Oryza sativa Os05g0459900 (60S ribosomal protein L36) [Q6L510]

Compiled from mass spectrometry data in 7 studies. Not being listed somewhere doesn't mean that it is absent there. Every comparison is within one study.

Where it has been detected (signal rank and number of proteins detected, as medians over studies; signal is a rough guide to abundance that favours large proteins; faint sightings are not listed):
shoot (Oryza sativa with Rhizoctonia solani) [#180 of 4300 (1 study)]
seed [#250 of 6000 (1 study)]
shoot [#230 of 4300 (1 study)]
leaf [#870 of 7500 (3 studies, 740 to 1700)]
seedling [#1000 of 4200 (1 study)]
cultured cells [#860 of 1900 (1 study)]

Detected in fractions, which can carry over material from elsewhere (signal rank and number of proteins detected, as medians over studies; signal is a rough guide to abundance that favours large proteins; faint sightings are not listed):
shoot, extracellular vesicles [#97 of 3900 (1 study)]
shoot, extracellular vesicles (Oryza sativa with Rhizoctonia solani) [#96 of 3300 (1 study)]
mature grain, starch granules [#280 of 1200 (1 study)]

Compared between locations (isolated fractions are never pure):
seed vs leaf [Oryza sativa]: 9.9x higher (n=3)